Cricetulus griseus Dihydrolipoamide acetyltransferase component of pyruvate dehydrogenase complex (I79_009418)

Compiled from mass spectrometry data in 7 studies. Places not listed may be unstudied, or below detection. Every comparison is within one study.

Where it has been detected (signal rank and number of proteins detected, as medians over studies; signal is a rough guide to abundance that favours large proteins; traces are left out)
- CHO-K1GS cells	no. 160 of 4700 (1 study)
- CHO-K1 cells	no. 570 of 3700 (4 studies, 290 to 600)
- V79 cells	no. 530 of 2200 (1 study)
- CHO cells	no. 500 of 1100 (1 study)

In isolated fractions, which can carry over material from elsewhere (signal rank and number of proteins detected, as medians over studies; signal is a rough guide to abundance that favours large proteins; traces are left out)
- CHO cells, subcellular fractions pooled	no. 470 of 4600 (1 study)

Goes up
- concentrated feed (hyperosmolality) vs control medium addition, day 6 [CHO DP-12 cells in fed-batch suspension culture, day 6]: 2.7x (n=4)
- concentrated feed (hyperosmolality) vs control medium addition, day 8 [CHO DP-12 cells in fed-batch suspension culture, day 8]: 2x (n=4)